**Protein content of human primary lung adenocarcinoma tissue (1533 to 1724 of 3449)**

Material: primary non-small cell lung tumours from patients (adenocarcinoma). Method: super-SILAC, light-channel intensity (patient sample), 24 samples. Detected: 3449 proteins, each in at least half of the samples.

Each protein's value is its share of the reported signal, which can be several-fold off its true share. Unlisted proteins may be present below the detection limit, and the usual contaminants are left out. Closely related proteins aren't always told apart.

EIF3J (Eukaryotic translation initiation factor 3 subunit J) [O75822]: 44 ppm, detected in 23 of 24; CARM1 (Histone-arginine methyltransferase CARM1) [Q86X55]: 44 ppm; PDAP1 (28 kDa heat- and acid-stable phosphoprotein) [Q13442]: 44 ppm; RPRD1B (Regulation of nuclear pre-mRNA domain-containing protein 1B) [Q9NQG5]: 44 ppm; RPA2 (Replication protein A 32 kDa subunit) [P15927]: 44 ppm; MCM5 (DNA replication licensing factor MCM5) [P33992]: 44 ppm; FAM3C (Protein FAM3C) [Q92520]: 44 ppm; PRKACA (cAMP-dependent protein kinase catalytic subunit alpha) [P17612]: 44 ppm; PRPF31 (U4/U6 small nuclear ribonucleoprotein Prp31) [Q8WWY3]: 44 ppm; CPNE1 (Copine-1) [Q99829]: 44 ppm; ATXN2L (Ataxin-2-like protein) [Q8WWM7]: 44 ppm; PSIP1 (PC4 and SFRS1-interacting protein) [O75475]: 44 ppm; MTREX (Exosome RNA helicase MTR4) [P42285]: 44 ppm; SLC4A1 (Band 3 anion transport protein) [P02730]: 44 ppm, detected in 16 of 24; GBF1 (Golgi-specific brefeldin A-resistance guanine nucleotide exchange factor 1) [Q92538]: 44 ppm, detected in 23 of 24; ARHGEF2 (Rho guanine nucleotide exchange factor 2) [Q92974]: 43 ppm; GNA13 (Guanine nucleotide-binding protein subunit alpha-13) [Q14344]: 43 ppm; GBE1 (1,4-alpha-glucan-branching enzyme) [Q04446]: 43 ppm; PDXK (Pyridoxal kinase) [O00764]: 43 ppm; CCDC6 (Coiled-coil domain-containing protein 6) [Q16204]: 43 ppm; GOLT1B (Vesicle transport protein GOT1B) [Q9Y3E0]: 43 ppm; FDXR (NADPH:adrenodoxin oxidoreductase, mitochondrial) [P22570]: 43 ppm; SNRPA (U1 small nuclear ribonucleoprotein A) [P09012]: 43 ppm; NUP98 (Nuclear pore complex protein Nup98-Nup96) [P52948]: 43 ppm; SF3B5 (Splicing factor 3B subunit 5) [Q9BWJ5]: 43 ppm; RRAS2 (Ras-related protein R-Ras2) [P62070]: 43 ppm, detected in 18 of 24.
SON (Protein SON) [P18583]: 43 ppm; MFF (Mitochondrial fission factor) [Q9GZY8]: 43 ppm; CTPS1 (CTP synthase 1) [P17812]: 43 ppm; RHOT2 (Mitochondrial Rho GTPase 2) [Q8IXI1]: 43 ppm; TRA2A (Transformer-2 protein homolog alpha) [Q13595]: 43 ppm; CUL3 (Cullin-3) [Q13618]: 42 ppm; NID1 (Nidogen-1) [P14543]: 42 ppm, detected in 18 of 24; CNOT1 (CCR4-NOT transcription complex subunit 1) [A5YKK6]: 42 ppm; CTBP1 (C-terminal-binding protein 1) [Q13363]: 42 ppm; BIN1 (Myc box-dependent-interacting protein 1) [O00499]: 42 ppm; KPNA2 (Importin subunit alpha-1) [P52292]: 42 ppm; SCAMP1 (Secretory carrier-associated membrane protein 1) [O15126]: 42 ppm; STAU1 (Double-stranded RNA-binding protein Staufen homolog 1) [O95793]: 42 ppm; BAG3 (BAG family molecular chaperone regulator 3) [O95817]: 42 ppm, detected in 23 of 24; S100P (Protein S100-P) [P25815]: 42 ppm, detected in 22 of 24; APOH (Beta-2-glycoprotein 1) [P02749]: 42 ppm, detected in 21 of 24; GDA (Guanine deaminase) [Q9Y2T3]: 42 ppm; MRPL37 (Large ribosomal subunit protein mL37) [Q9BZE1]: 42 ppm; TIMM9 (Mitochondrial import inner membrane translocase subunit Tim9) [Q9Y5J7]: 42 ppm; RDX (Radixin) [P35241]: 42 ppm; RBM4/RBM4B (RNA-binding protein 4) [Q9BWF3]: 42 ppm; BCAT2 (Branched-chain-amino-acid aminotransferase, mitochondrial) [O15382]: 42 ppm; ABHD10 (Palmitoyl-protein thioesterase ABHD10, mitochondrial) [Q9NUJ1]: 42 ppm; MYO1G (Unconventional myosin-Ig) [B0I1T2]: 42 ppm, detected in 18 of 24; P4HA2 (Prolyl 4-hydroxylase subunit alpha-2) [O15460]: 42 ppm; GNAI3 (Guanine nucleotide-binding protein G(i) subunit alpha-3) [P08754]: 42 ppm.
ACSL5 (Long-chain-fatty-acid--CoA ligase 5) [Q9ULC5]: 42 ppm, detected in 15 of 24; DNAJC10 (DnaJ homolog subfamily C member 10) [Q8IXB1]: 41 ppm; CSK (Tyrosine-protein kinase CSK) [P41240]: 41 ppm; AHNAK2 (Protein AHNAK2) [Q8IVF2]: 41 ppm; MTA2 (Metastasis-associated protein MTA2) [O94776]: 41 ppm, detected in 23 of 24; CYB5B (Cytochrome b5 type B) [O43169]: 41 ppm; PRKACB (cAMP-dependent protein kinase catalytic subunit beta) [P22694]: 41 ppm; POFUT1 (GDP-fucose protein O-fucosyltransferase 1) [Q9H488]: 41 ppm; MRPL4 (Large ribosomal subunit protein uL4m) [Q9BYD3]: 41 ppm; TUBB4A (Tubulin beta-4A chain) [P04350]: 41 ppm; PPME1 (Protein phosphatase methylesterase 1) [Q9Y570]: 41 ppm; SLC1A5 (Neutral amino acid transporter B(0)) [Q15758]: 41 ppm; LIMS1 (LIM and senescent cell antigen-like-containing domain protein 1) [P48059]: 41 ppm, detected in 23 of 24; CLPTM1L (Lipid scramblase CLPTM1L) [Q96KA5]: 41 ppm; GLOD4 (Glyoxalase domain-containing protein 4) [Q9HC38]: 41 ppm; RAP2B/RAP2A (Ras-related protein Rap-2b) [P61225]: 41 ppm, detected in 23 of 24; PKP3 (Plakophilin-3) [Q9Y446]: 41 ppm, detected in 23 of 24; SMU1 (WD40 repeat-containing protein SMU1) [Q2TAY7]: 41 ppm; NAT10 (RNA cytidine acetyltransferase) [Q9H0A0]: 41 ppm; IGKV2-28/IGKV2D-28/IGKV2-40/… (Immunoglobulin kappa variable 2-28) [A0A075B6P5]: 41 ppm, detected in 15 of 24; WASHC5 (WASH complex subunit 5) [Q12768]: 41 ppm; FABP5 (Fatty acid-binding protein 5) [Q01469]: 41 ppm; SEPTIN10 (Septin-10) [Q9P0V9]: 41 ppm; NUBP2 (Cytosolic Fe-S cluster assembly factor NUBP2) [Q9Y5Y2]: 41 ppm; STX7 (Syntaxin-7) [O15400]: 41 ppm; LEMD2 (LEM domain-containing protein 2) [Q8NC56]: 41 ppm, detected in 21 of 24.
DNAJC8 (DnaJ homolog subfamily C member 8) [O75937]: 41 ppm; PSMB10 (Proteasome subunit beta type-10) [P40306]: 41 ppm, detected in 23 of 24; SH3KBP1 (SH3 domain-containing kinase-binding protein 1) [Q96B97]: 41 ppm; TWF1 (Twinfilin-1) [Q12792]: 41 ppm; GNA11 (Guanine nucleotide-binding protein subunit alpha-11) [P29992]: 40 ppm; ATP6V1G1 (V-type proton ATPase subunit G 1) [O75348]: 40 ppm, detected in 23 of 24; MAPK14 (Mitogen-activated protein kinase 14) [Q16539]: 40 ppm; PTRH2 (Peptidyl-tRNA hydrolase 2, mitochondrial) [Q9Y3E5]: 40 ppm, detected in 23 of 24; HLA-DQB1 (HLA class II histocompatibility antigen, DQ beta 1 chain) [P01920]: 40 ppm, detected in 18 of 24; UFD1 (Ubiquitin recognition factor in ER-associated degradation protein 1) [Q92890]: 40 ppm; MAP2K1 (Dual specificity mitogen-activated protein kinase kinase 1) [Q02750]: 40 ppm, detected in 23 of 24; RANBP1 (Ran-specific GTPase-activating protein) [P43487]: 40 ppm; RALA (Ras-related protein Ral-A) [P11233]: 40 ppm; NAA10 (N-alpha-acetyltransferase 10) [P41227]: 40 ppm; SRC (Proto-oncogene tyrosine-protein kinase Src) [P12931]: 40 ppm; CTSA (Lysosomal protective protein) [P10619]: 40 ppm, detected in 23 of 24; LSM2 (U6 snRNA-associated Sm-like protein LSm2) [Q9Y333]: 40 ppm; DAD1 (Dolichyl-diphosphooligosaccharide--protein glycosyltransferase subunit DAD1) [P61803]: 40 ppm, detected in 20 of 24; MTX1 (Metaxin-1) [Q13505]: 40 ppm; CD47 (Leukocyte surface antigen CD47) [Q08722]: 40 ppm, detected in 22 of 24; CHMP4B (Charged multivesicular body protein 4b) [Q9H444]: 40 ppm; NDUFS8 (NADH dehydrogenase [ubiquinone] iron-sulfur protein 8, mitochondrial) [O00217]: 40 ppm; PIP4K2C (Phosphatidylinositol 5-phosphate 4-kinase type-2 gamma) [Q8TBX8]: 40 ppm; CMAS (N-acylneuraminate cytidylyltransferase) [Q8NFW8]: 40 ppm; TSG101 (Tumor susceptibility gene 101 protein) [Q99816]: 39 ppm; PTBP3 (Polypyrimidine tract-binding protein 3) [O95758]: 39 ppm, detected in 23 of 24.
RUFY1 (RUN and FYVE domain-containing protein 1) [Q96T51]: 39 ppm; MYADM (Myeloid-associated differentiation marker) [Q96S97]: 39 ppm; H6PD (GDH/6PGL endoplasmic bifunctional protein) [O95479]: 39 ppm; TCERG1 (Transcription elongation regulator 1) [O14776]: 39 ppm; CSDE1 (Cold shock domain-containing protein E1) [O75534]: 39 ppm; TBL1XR1 (F-box-like/WD repeat-containing protein TBL1XR1) [Q9BZK7]: 39 ppm; CAVIN2 (Caveolae-associated protein 2) [O95810]: 39 ppm; P3H1 (Prolyl 3-hydroxylase 1) [Q32P28]: 39 ppm; SARNP (SAP domain-containing ribonucleoprotein) [P82979]: 39 ppm; MMP12 (Macrophage metalloelastase) [P39900]: 39 ppm, detected in 12 of 24; UBE2K (Ubiquitin-conjugating enzyme E2 K) [P61086]: 39 ppm; LAMP2 (Lysosome-associated membrane glycoprotein 2) [P13473]: 39 ppm, detected in 23 of 24; CLIC6 (Chloride intracellular channel protein 6) [Q96NY7]: 39 ppm, detected in 15 of 24; CYCS (Cytochrome c) [P99999]: 39 ppm; EIF1 (Eukaryotic translation initiation factor 1) [P41567]: 39 ppm, detected in 23 of 24; ARPC1A (Actin-related protein 2/3 complex subunit 1A) [Q92747]: 39 ppm; UBE2L6 (Ubiquitin/ISG15-conjugating enzyme E2 L6) [O14933]: 39 ppm, detected in 23 of 24; DYNLT1 (Dynein light chain Tctex-type 1) [P63172]: 39 ppm, detected in 23 of 24; TIMM44 (Mitochondrial import inner membrane translocase subunit TIM44) [O43615]: 39 ppm; TIAL1 (Nucleolysin TIAR) [Q01085]: 39 ppm; PRPF6 (Pre-mRNA-processing factor 6) [O94906]: 39 ppm; MRC2 (C-type mannose receptor 2) [Q9UBG0]: 39 ppm; ACAD9 (Complex I assembly factor ACAD9, mitochondrial) [Q9H845]: 38 ppm, detected in 23 of 24; RRAS (Ras-related protein R-Ras) [P10301]: 38 ppm, detected in 22 of 24; NRBP1 (Nuclear receptor-binding protein) [Q9UHY1]: 38 ppm; NSDHL (Sterol-4-alpha-carboxylate 3-dehydrogenase, decarboxylating) [Q15738]: 38 ppm.
CREB3L4 (Cyclic AMP-responsive element-binding protein 3-like protein 4) [Q8TEY5]: 38 ppm, detected in 17 of 24; TUBG1/TUBG2 (Tubulin gamma-1 chain) [P23258]: 38 ppm; NEK9 (Serine/threonine-protein kinase Nek9) [Q8TD19]: 38 ppm; PLAA (Phospholipase A-2-activating protein) [Q9Y263]: 38 ppm; C1R (Complement C1r subcomponent) [P00736]: 38 ppm, detected in 21 of 24; CIRBP (Cold-inducible RNA-binding protein) [Q14011]: 38 ppm; ITIH4 (Inter-alpha-trypsin inhibitor heavy chain H4) [Q14624]: 38 ppm, detected in 22 of 24; PDCD10 (Programmed cell death protein 10) [Q9BUL8]: 38 ppm; EXOC8 (Exocyst complex component 8) [Q8IYI6]: 38 ppm; STAT2 (Signal transducer and activator of transcription 2) [P52630]: 38 ppm, detected in 22 of 24; AK4 (Adenylate kinase 4, mitochondrial) [P27144]: 38 ppm; BACC1 (BPTF-associated chromatin complex component 1) [Q8IXM2]: 38 ppm, detected in 23 of 24; FNBP1 (Formin-binding protein 1) [Q96RU3]: 37 ppm, detected in 23 of 24; CHERP (Calcium homeostasis endoplasmic reticulum protein) [Q8IWX8]: 37 ppm; IDH3B (Isocitrate dehydrogenase [NAD] subunit beta, mitochondrial) [O43837]: 37 ppm; GNPDA1 (Glucosamine-6-phosphate deaminase 1) [P46926]: 37 ppm; KRR1 (KRR1 small subunit processome component homolog) [Q13601]: 37 ppm, detected in 23 of 24; GPRC5A (Retinoic acid-induced protein 3) [Q8NFJ5]: 37 ppm, detected in 20 of 24; MRPL15 (Large ribosomal subunit protein uL15m) [Q9P015]: 37 ppm; KLC1 (Kinesin light chain 1) [Q07866]: 37 ppm; NOLC1 (Nucleolar and coiled-body phosphoprotein 1) [Q14978]: 37 ppm; AKR7A2 (Aflatoxin B1 aldehyde reductase member 2) [O43488]: 37 ppm; SPTLC1 (Serine palmitoyltransferase 1) [O15269]: 37 ppm; RRP12 (RRP12-like protein) [Q5JTH9]: 37 ppm; PPM1G (Protein phosphatase 1G) [O15355]: 37 ppm; LRPAP1 (Alpha-2-macroglobulin receptor-associated protein) [P30533]: 37 ppm, detected in 23 of 24.
NOP2 (28S rRNA (cytosine(4447)-C(5))-methyltransferase) [P46087]: 37 ppm; NIT2 (Omega-amidase NIT2) [Q9NQR4]: 37 ppm; PABPN1/BCL2L2 (Polyadenylate-binding protein 2) [Q86U42]: 37 ppm; MMS19 (MMS19 nucleotide excision repair protein homolog) [Q96T76]: 37 ppm; CDK4 (Cyclin-dependent kinase 4) [P11802]: 37 ppm; ACADSB (Short/branched chain specific acyl-CoA dehydrogenase, mitochondrial) [P45954]: 37 ppm, detected in 23 of 24; AZU1 (Azurocidin) [P20160]: 37 ppm, detected in 12 of 24; ATXN10 (Ataxin-10) [Q9UBB4]: 37 ppm; ARL1 (ADP-ribosylation factor-like protein 1) [P40616]: 37 ppm; CDC42BPB (Serine/threonine-protein kinase MRCK beta) [Q9Y5S2]: 37 ppm; PGM2 (Phosphopentomutase) [Q96G03]: 37 ppm; MYG1 (MYG1 exonuclease) [Q9HB07]: 37 ppm; PTGIS (Prostacyclin synthase) [Q16647]: 37 ppm, detected in 20 of 24; GRSF1 (G-rich sequence factor 1) [Q12849]: 36 ppm; BAX (Apoptosis regulator BAX) [Q07812]: 36 ppm; NDUFB6 (NADH dehydrogenase [ubiquinone] 1 beta subcomplex subunit 6) [O95139]: 36 ppm, detected in 23 of 24; CAT (Catalase) [P04040]: 36 ppm, detected in 23 of 24; ITGA3 (Integrin alpha-3) [P26006]: 36 ppm; GLRX (Glutaredoxin-1) [P35754]: 36 ppm; PRXL2A (Peroxiredoxin-like 2A) [Q9BRX8]: 36 ppm, detected in 23 of 24; RAB5B (Ras-related protein Rab-5B) [P61020]: 36 ppm; LBR (Delta(14)-sterol reductase LBR) [Q14739]: 36 ppm, detected in 23 of 24; ISOC1 (Isochorismatase domain-containing protein 1) [Q96CN7]: 36 ppm; RMDN3 (Regulator of microtubule dynamics protein 3) [Q96TC7]: 36 ppm, detected in 23 of 24; QKI (KH domain-containing RNA-binding protein QKI) [Q96PU8]: 36 ppm; MAOB (Amine oxidase [flavin-containing] B) [P27338]: 36 ppm, detected in 18 of 24.
PREB (Guanine nucleotide-exchange factor SEC12) [Q9HCU5]: 36 ppm, detected in 23 of 24; VKORC1 (Vitamin K epoxide reductase complex subunit 1) [Q9BQB6]: 36 ppm; CYBA (Cytochrome b-245 light chain) [P13498]: 36 ppm, detected in 19 of 24; MSH2 (DNA mismatch repair protein Msh2) [P43246]: 36 ppm, detected in 23 of 24; TM9SF1 (Transmembrane 9 superfamily member 1) [O15321]: 36 ppm; PFAS (Phosphoribosylformylglycinamidine synthase) [O15067]: 36 ppm; MRPS22 (Small ribosomal subunit protein mS22) [P82650]: 35 ppm, detected in 22 of 24; SERPINB5 (Serpin B5) [P36952]: 35 ppm; NUP88 (Nuclear pore complex protein Nup88) [Q99567]: 35 ppm, detected in 23 of 24; CEACAM6 (Cell adhesion molecule CEACAM6) [P40199]: 35 ppm, detected in 16 of 24.